**purU1 (Formyltetrahydrofolate deformylase), Pseudomonas aeruginosa**

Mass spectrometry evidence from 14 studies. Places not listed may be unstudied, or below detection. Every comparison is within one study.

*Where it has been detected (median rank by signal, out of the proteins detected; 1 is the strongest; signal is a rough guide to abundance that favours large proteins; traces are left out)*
• cultured cells (Pseudomonas aeruginosa with Pseudomonas phage phiKZ)	rank 350 of 3000 (2 studies, 280 to 420)
• pellicle biofilm	rank 310 of 1800 (1 study)
• intracellular in epithelial cells (Pseudomonas aeruginosa with Homo sapiens)	rank 680 of 4200 (1 study)
• cultured cells (Pseudomonas aeruginosa with Pseudomonas phage WCHPA-P1)	rank 640 of 3400 (1 study)
• cultured cells	rank 800 of 2800 (11 studies, middle half 420 to 1000)

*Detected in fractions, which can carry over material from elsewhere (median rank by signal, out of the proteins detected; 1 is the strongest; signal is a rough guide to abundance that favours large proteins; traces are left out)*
• cultured cells, soluble fraction	rank 470 of 2200 (1 study)

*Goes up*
• nutrient-replete growth vs 48 h nitrogen starvation — Pseudomonas aeruginosa UCBPP-PA14 cells in MOPS minimal medium — 1.7x (n=4)

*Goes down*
• carbenicillin (4 h) vs untreated 4 h control — Pseudomonas aeruginosa clinical isolate LESB58 grown in cation-adjusted Mueller-Hinton broth — 1.8x (n=4)